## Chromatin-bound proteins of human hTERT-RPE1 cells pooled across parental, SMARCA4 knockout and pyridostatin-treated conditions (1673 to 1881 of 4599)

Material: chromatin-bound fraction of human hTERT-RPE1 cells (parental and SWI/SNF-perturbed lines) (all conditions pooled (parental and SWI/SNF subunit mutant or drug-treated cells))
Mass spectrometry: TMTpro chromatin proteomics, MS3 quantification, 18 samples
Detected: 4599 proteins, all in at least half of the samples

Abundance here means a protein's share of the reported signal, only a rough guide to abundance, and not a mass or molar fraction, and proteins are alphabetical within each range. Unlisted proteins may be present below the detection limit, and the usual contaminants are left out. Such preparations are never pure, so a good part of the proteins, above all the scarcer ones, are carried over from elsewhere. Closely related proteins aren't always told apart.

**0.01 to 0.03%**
ABCB10 – ATP-binding cassette sub-family B member 10, mitochondrial [Q9NRK6]
ABCC4 – ATP-binding cassette sub-family C member 4 [O15439]
ACSL4 – Long-chain-fatty-acid--CoA ligase 4 [O60488]
ACTR5 – Actin-related protein 5 [Q9H9F9]
AHSA1 – Activator of 90 kDa heat shock protein ATPase homolog 1 [O95433]
AIFM2 – Ferroptosis suppressor protein 1 [Q9BRQ8]
ALCAM – CD166 antigen [Q13740]
ANXA4 – Annexin A4 [P09525]
AP3D1 – AP-3 complex subunit delta-1 [O14617]
APOOL – MICOS complex subunit MIC27 [Q6UXV4]
ARF4 – ADP-ribosylation factor 4 [P18085]
ARID5B – AT-rich interactive domain-containing protein 5B [Q14865]
ARL4C – ADP-ribosylation factor-like protein 4C [P56559]
ARPC1B – Actin-related protein 2/3 complex subunit 1B [O15143]
ARPC2 – Actin-related protein 2/3 complex subunit 2 [O15144]
ATP5ME – ATP synthase F(0) complex subunit e, mitochondrial [P56385]
ATP5MG – ATP synthase F(0) complex subunit g, mitochondrial [O75964]
ATXN2 – Ataxin-2 [Q99700]
ATXN2L – Ataxin-2-like protein [Q8WWM7]
BAZ2B – Bromodomain adjacent to zinc finger domain protein 2B [Q9UIF8]
BRMS1L – Breast cancer metastasis-suppressor 1-like protein [Q5PSV4]
CABIN1 – Calcineurin-binding protein cabin-1 [Q9Y6J0]
CAPZA2 – F-actin-capping protein subunit alpha-2 [P47755]
CAPZB – F-actin-capping protein subunit beta [P47756]
CDK5RAP3 – CDK5 regulatory subunit-associated protein 3 [Q96JB5]
CENPH – Centromere protein H [Q9H3R5]
CENPN – Centromere protein N [Q96H22]
CHID1 – Chitinase domain-containing protein 1 [Q9BWS9]
CHST14 – Carbohydrate sulfotransferase 14 [Q8NCH0]
CLCN7 – H(+)/Cl(-) exchange transporter 7 [P51798]
CNN3 – Calponin-3 [Q15417]
CNNM3 – Metal transporter CNNM3 [Q8NE01]
COA3 – Cytochrome c oxidase assembly factor 3 homolog, mitochondrial [Q9Y2R0]
COP1 – E3 ubiquitin-protein ligase COP1 [Q8NHY2]
CPEB4 – Cytoplasmic polyadenylation element-binding protein 4 [Q17RY0]
CSNK2A2 – Casein kinase II subunit alpha' [P19784]
DAZAP1 – DAZ-associated protein 1 [Q96EP5]
DDX20 – Probable ATP-dependent RNA helicase DDX20 [Q9UHI6]
DDX55 – ATP-dependent RNA helicase DDX55 [Q8NHQ9]
DHX38 – Pre-mRNA-splicing factor ATP-dependent RNA helicase PRP16 [Q92620]
DNAJA2 – DnaJ homolog subfamily A member 2 [O60884]
DNAJC10 – DnaJ homolog subfamily C member 10 [Q8IXB1]
DOT1L – Histone-lysine N-methyltransferase, H3 lysine-79 specific [Q8TEK3]
DSN1 – Kinetochore-associated protein DSN1 homolog [Q9H410]
EEFSEC – Selenocysteine-specific elongation factor [P57772]
EIF1 – Eukaryotic translation initiation factor 1 [P41567]
EIF2AK2 – Interferon-induced, double-stranded RNA-activated protein kinase [P19525]
EIF3E – Eukaryotic translation initiation factor 3 subunit E [P60228]
EIF3J – Eukaryotic translation initiation factor 3 subunit J [O75822]
EIF5 – Eukaryotic translation initiation factor 5 [P55010]
EPB41 – Protein 4.1 [P11171]
EPB41L3 – Band 4.1-like protein 3 [Q9Y2J2]
ERBIN – Erbin [Q96RT1]
EZH2 – Histone-lysine N-methyltransferase EZH2 [Q15910]
FAM111A – Serine protease FAM111A [Q96PZ2]
FARSB – Phenylalanine--tRNA ligase beta subunit [Q9NSD9]
FDFT1 – Squalene synthase [P37268]
FIP1L1 – Pre-mRNA 3'-end-processing factor FIP1 [Q6UN15]
FKBP8 – Peptidyl-prolyl cis-trans isomerase FKBP8 [Q14318]
FOXK2 – Forkhead box protein K2 [Q01167]
GANAB – Neutral alpha-glucosidase AB [Q14697]
GFPT1 – Glutamine--fructose-6-phosphate aminotransferase [isomerizing] 1 [Q06210]
GNB1 – Guanine nucleotide-binding protein G(I)/G(S)/G(T) subunit beta-1 [P62873]
GOLGA4 – Golgin subfamily A member 4 [Q13439]
GPATCH1 – G patch domain-containing protein 1 [Q9BRR8]
GPI – Glucose-6-phosphate isomerase [P06744]
GTF3C2 – General transcription factor 3C polypeptide 2 [Q8WUA4]
GTPBP2 – GTP-binding protein 2 [Q9BX10]
H2BC26 – Histone H2B type 3-B [Q8N257]
HLTF – Helicase-like transcription factor [Q14527]
HM13 – Signal peptide peptidase [Q8TCT9]
IGFBP7 – Insulin-like growth factor-binding protein 7 [Q16270]
ILKAP – Integrin-linked kinase-associated serine/threonine phosphatase 2C [Q9H0C8]
INTS11 – Integrator complex subunit 11 [Q5TA45]
INTS12 – Integrator complex subunit 12 [Q96CB8]
INTS15 – Integrator complex subunit 15 [Q96N11]
IRF2 – Interferon regulatory factor 2 [P14316]
ISG20L2 – Interferon-stimulated 20 kDa exonuclease-like 2 [Q9H9L3]
ITGA6 – Integrin alpha-6 [P23229]
JAK1 – Tyrosine-protein kinase JAK1 [P23458]
KANK2 – KN motif and ankyrin repeat domain-containing protein 2 [Q63ZY3]
KAT6A – Histone acetyltransferase KAT6A [Q92794]
KDM2B – Lysine-specific demethylase 2B [Q8NHM5]
KIAA2013 – Uncharacterized protein KIAA2013 [Q8IYS2]
KRAS – GTPase KRas [P01116]
L3MBTL2 – Lethal(3)malignant brain tumor-like protein 2 [Q969R5]
LEO1 – RNA polymerase-associated protein LEO1 [Q8WVC0]
LONP1 – Lon protease homolog, mitochondrial [P36776]
LPCAT1 – Lysophosphatidylcholine acyltransferase 1 [Q8NF37]
LRRFIP2 – Leucine-rich repeat flightless-interacting protein 2 [Q9Y608]
MAP4K5 – Mitogen-activated protein kinase kinase kinase kinase 5 [Q9Y4K4]
MAPRE1 – Microtubule-associated protein RP/EB family member 1 [Q15691]
MED12 – Mediator of RNA polymerase II transcription subunit 12 [Q93074]
MEPCE – 7SK snRNA methylphosphate capping enzyme [Q7L2J0]
METTL16 – RNA N(6)-adenosine-methyltransferase METTL16 [Q86W50]
MICU1 – Calcium uptake protein 1, mitochondrial [Q9BPX6]
MKRN2 – E3 ubiquitin-protein ligase makorin-2 [Q9H000]
MORF4L2 – Mortality factor 4-like protein 2 [Q15014]
MRPL1 – Large ribosomal subunit protein uL1m [Q9BYD6]
MRPL37 – Large ribosomal subunit protein mL37 [Q9BZE1]
MRPS11 – Small ribosomal subunit protein uS11m [P82912]
MTCL1 – Microtubule cross-linking factor 1 [Q9Y4B5]
MTCL2 – Microtubule cross-linking factor 2 [O94964]
MTIF2 – Translation initiation factor IF-2, mitochondrial [P46199]
MTPAP – Poly(A) RNA polymerase, mitochondrial [Q9NVV4]
MTX2 – Metaxin-2 [O75431]
MYO1B – Unconventional myosin-Ib [O43795]
NAA35 – N-alpha-acetyltransferase 35, NatC auxiliary subunit [Q5VZE5]
NAPG – Gamma-soluble NSF attachment protein [Q99747]
NBAS – NBAS subunit of NRZ tethering complex [A2RRP1]
NDUFB5 – NADH dehydrogenase [ubiquinone] 1 beta subcomplex subunit 5, mitochondrial [O43674]
NDUFS7 – NADH dehydrogenase [ubiquinone] iron-sulfur protein 7, mitochondrial [O75251]
NEDD4L – E3 ubiquitin-protein ligase NEDD4-like [Q96PU5]
NME7 – Nucleoside diphosphate kinase homolog 7 [Q9Y5B8]
NOTCH2 – Neurogenic locus notch homolog protein 2 [Q04721]
NSUN2 – RNA cytosine C(5)-methyltransferase NSUN2 [Q08J23]
OLA1 – Obg-like ATPase 1 [Q9NTK5]
PABPC4 – Polyadenylate-binding protein 4 [Q13310]
PALS1 – Protein PALS1 [Q8N3R9]
PBXIP1 – Pre-B-cell leukemia transcription factor-interacting protein 1 [Q96AQ6]
PFKL – ATP-dependent 6-phosphofructokinase, liver type [P17858]
PGRMC1 – Membrane-associated progesterone receptor component 1 [O00264]
PIGG – GPI ethanolamine phosphate transferase 2, catalytic subunit [Q5H8A4]
PIGS – GPI-anchor transamidase component PIGS [Q96S52]
PKP2 – Plakophilin-2 [Q99959]
PLAU – Urokinase-type plasminogen activator [P00749]
PLCD3 – 1-phosphatidylinositol 4,5-bisphosphate phosphodiesterase delta-3 [Q8N3E9]
PLGRKT – Plasminogen receptor (KT) [Q9HBL7]
POLR2L – DNA-directed RNA polymerases I, II, and III subunit RPABC5 [P62875]
PPID – Peptidyl-prolyl cis-trans isomerase D [Q08752]
PPIL1 – Peptidyl-prolyl cis-trans isomerase-like 1 [Q9Y3C6]
PPP2R2A – Serine/threonine-protein phosphatase 2A 55 kDa regulatory subunit B alpha isoform [P63151]
PRPF18 – Pre-mRNA-splicing factor 18 [Q99633]
PRR14 – Proline-rich protein 14 [Q9BWN1]
PSMD14 – 26S proteasome non-ATPase regulatory subunit 14 [O00487]
PSMD4 – 26S proteasome non-ATPase regulatory subunit 4 [P55036]
PTK7 – Inactive tyrosine-protein kinase 7 [Q13308]
PTPN14 – Tyrosine-protein phosphatase non-receptor type 14 [Q15678]
QKI – KH domain-containing RNA-binding protein QKI [Q96PU8]
RAB27A – Ras-related protein Rab-27A [P51159]
RAD23B – UV excision repair protein RAD23 homolog B [P54727]
RAP1BL – Ras-related protein Rap-1b-like protein [A6NIZ1]
RAP2B – Ras-related protein Rap-2b [P61225]
RBBP4 – Histone-binding protein RBBP4 [Q09028]
RBFOX2 – RNA binding protein fox-1 homolog 2 [O43251]
RBMS3 – RNA-binding motif, single-stranded-interacting protein 3 [Q6XE24]
RCN2 – Reticulocalbin-2 [Q14257]
REV3L – DNA polymerase zeta catalytic subunit [O60673]
RNF213 – E3 ubiquitin-protein ligase RNF213 [Q63HN8]
RPA3 – Replication protein A 14 kDa subunit [P35244]
RPL29 – Large ribosomal subunit protein eL29 [P47914]
RPL37A – Large ribosomal subunit protein eL43 [P61513]
RPP40 – Ribonuclease P protein subunit p40 [O75818]
RPRD1B – Regulation of nuclear pre-mRNA domain-containing protein 1B [Q9NQG5]
RPS11 – Small ribosomal subunit protein uS17 [P62280]
RPUSD4 – Pseudouridylate synthase RPUSD4, mitochondrial [Q96CM3]
RXRB – Retinoic acid receptor RXR-beta [P28702]
SACM1L – Phosphatidylinositol-3-phosphatase SAC1 [Q9NTJ5]
SCAF4 – SR-related and CTD-associated factor 4 [O95104]
SEC24A – Protein transport protein Sec24A [O95486]
SEL1L – Protein sel-1 homolog 1 [Q9UBV2]
SERPINE1 – Plasminogen activator inhibitor 1 [P05121]
SFSWAP – Splicing factor, suppressor of white-apricot homolog [Q12872]
SGO1 – Shugoshin 1 [Q5FBB7]
SH3KBP1 – SH3 domain-containing kinase-binding protein 1 [Q96B97]
SIX3 – Homeobox protein SIX3 [O95343]
SMTN – Smoothelin [P53814]
SPIN1 – Spindlin-1 [Q9Y657]
SPOUT1 – 28S rRNA (uridine-N(3))-methyltransferase [Q5T280]
SQOR – Sulfide:quinone oxidoreductase, mitochondrial [Q9Y6N5]
SREK1 – Splicing regulatory glutamine/lysine-rich protein 1 [Q8WXA9]
STEEP1 – STING ER exit protein [Q9H5V9]
SUGT1 – Protein SGT1 homolog [Q9Y2Z0]
SURF6 – Surfeit locus protein 6 [O75683]
TAF5 – Transcription initiation factor TFIID subunit 5 [Q15542]
TAOK3 – Serine/threonine-protein kinase TAO3 [Q9H2K8]
TARS1 – Threonine--tRNA ligase 1, cytoplasmic [P26639]
TAX1BP1 – Tax1-binding protein 1 [Q86VP1]
TAX1BP3 – Tax1-binding protein 3 [O14907]
TENT4B – Terminal nucleotidyltransferase 4B [Q8NDF8]
TFG – Protein TFG [Q92734]
TIGD2 – Tigger transposable element-derived protein 2 [Q4W5G0]
TIMM13 – Mitochondrial import inner membrane translocase subunit Tim13 [Q9Y5L4]
TIMM23 – Mitochondrial import inner membrane translocase subunit Tim23 [O14925]
TIMMDC1 – Complex I assembly factor TIMMDC1, mitochondrial [Q9NPL8]
TINF2 – TERF1-interacting nuclear factor 2 [Q9BSI4]
TMEM209 – Transmembrane protein 209 [Q96SK2]
TNKS1BP1 – 182 kDa tankyrase-1-binding protein [Q9C0C2]
TPI1 – Triosephosphate isomerase [P60174]
TRAP1 – Heat shock protein 75 kDa, mitochondrial [Q12931]
TRMT10C – tRNA methyltransferase 10 homolog C [Q7L0Y3]
TRMT1L – tRNA (guanine(27)-N(2))-dimethyltransferase [Q7Z2T5]
TSG101 – Tumor susceptibility gene 101 protein [Q99816]
TSPYL1 – Testis-specific Y-encoded-like protein 1 [Q9H0U9]
TSR1 – Pre-rRNA-processing protein TSR1 homolog [Q2NL82]
TTC13 – Tetratricopeptide repeat protein 13 [Q8NBP0]
UBR4 – E3 ubiquitin-protein ligase UBR4 [Q5T4S7]
UGGT1 – UDP-glucose:glycoprotein glucosyltransferase 1 [Q9NYU2]
VASP – Vasodilator-stimulated phosphoprotein [P50552]
VPS16 – Vacuolar protein sorting-associated protein 16 homolog [Q9H269]
WDHD1 – WD repeat and HMG-box DNA-binding protein 1 [O75717]
WLS – Protein wntless homolog [Q5T9L3]
WWP2 – NEDD4-like E3 ubiquitin-protein ligase WWP2 [O00308]
XRN1 – 5'-3' exoribonuclease 1 [Q8IZH2]
YBX1 – Y-box-binding protein 1 [P67809]
ZCCHC9 – Zinc finger CCHC domain-containing protein 9 [Q8N567]
ZFC3H1 – Zinc finger C3H1 domain-containing protein [O60293]
ZFHX4 – Zinc finger homeobox protein 4 [Q86UP3]
ZNF292 – Zinc finger protein 292 [O60281]